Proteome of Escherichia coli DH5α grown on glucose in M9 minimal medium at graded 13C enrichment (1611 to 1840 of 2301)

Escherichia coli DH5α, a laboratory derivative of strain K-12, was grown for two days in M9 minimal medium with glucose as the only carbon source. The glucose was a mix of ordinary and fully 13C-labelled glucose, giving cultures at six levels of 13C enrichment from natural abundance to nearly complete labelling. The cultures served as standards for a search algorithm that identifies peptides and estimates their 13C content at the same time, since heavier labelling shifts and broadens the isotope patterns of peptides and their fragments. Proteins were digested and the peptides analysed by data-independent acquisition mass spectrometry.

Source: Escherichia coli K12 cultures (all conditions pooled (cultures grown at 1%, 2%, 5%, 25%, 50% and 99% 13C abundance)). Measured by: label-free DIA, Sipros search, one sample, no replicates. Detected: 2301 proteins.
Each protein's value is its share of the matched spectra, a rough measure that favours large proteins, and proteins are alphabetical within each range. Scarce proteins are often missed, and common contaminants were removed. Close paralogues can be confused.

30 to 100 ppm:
- aaeR
- agaR
- alkA
- amiD
- ampD
- ampE
- apaG
- appY
- arnB
- artQ
- ascG
- bamE
- bcsE
- bdcR
- brnQ
- cecR
- chbB
- cobS
- comR
- csiE
- cspA
- cstA
- cusR
- cusS
- cyaY
- cycA
- cytR
- dauA
- dbpA
- dcuA
- dgcE
- dgcP
- dgkA
- dgoD
- dgt
- dicA
- dinJ
- dmsD
- dnaQ
- dsbB
- dusC
- eco
- edd
- elaA
- elaB
- eutB
- evgS
- fabR
- fadD
- fadI
- fcl
- fdhD
- fdhE
- feoA
- fhuF
- fnr
- folB
- fucI
- fucO
- gadB
- gcvA
- glnP
- glpB
- glpF
- gsiC
- guaD
- gudD
- hemD
- hexR
- hipA
- hisP
- hisQ
- holA
- holB
- holC
- hprS
- hsdS
- hyaB
- hycI
- iap
- kefC
- kefG
- lacI
- lapA
- lptC
- lpxK
- lpxL
- lrhA
- maa
- mazF
- mdlB
- mdtK
- menD
- mglA
- mlc
- mliC
- mnaT
- mnmC
- mntH
- moaD
- mpaA
- mrdB
- murJ
- mutY
- nanE
- nanM
- nemR
- nhaB
- nikR
- nirB
- nrdH
- nsrR
- nuoA
- nuoN
- ogt
- paaX
- pabA
- panD
- panZ
- pbpG
- pdeI
- pdeN
- pepE
- pgsA
- phoE
- pqqU
- priB
- prlF
- proV
- pxpA
- queD
- ratB
- rbn
- rbsC
- recR
- rfbX
- rimI
- rlmC
- rlmG
- rluA
- rnd
- rsmG
- rspB
- rssA
- sanA
- sbcC
- sbp
- sdaA
- secE
- sfsA
- smrB
- spy
- srlR
- sufA
- sufE
- syd
- tolR
- trmL
- trmO
- tus
- tusB
- tusC
- uspB
- uxuR
- waaC
- waaO
- waaP
- waaQ
- waaU
- waaZ
- wecF
- wecG
- yacC
- yacL
- yaeQ
- yaiI
- yaiL
- ybaT
- ybcH
- ybdF
- ybdG
- ybdR
- ybdZ
- ybgC
- ybjS
- ybjT
- yccF
- yccX
- ychO
- ycjX
- yddH
- ydfZ
- ydiK
- ydiZ
- yebG
- yebV
- yebY
- yedF
- yegU
- yfdC
- yfdH
- yffB
- yfiC
- ygaM
- ygdG
- ygeR
- yggU
- yhfW
- yhhA
- yiaD
- yibT
- yigA
- yigI
- yiiQ
- yjbB
- yjbD
- yjcE
- yjdM
- yjeI
- yjgM
- yjiN
- yjjU
- ymjA
- ynjE
- yodD
- yqcC
- yqgF
- yqjA
- ytfP
- zur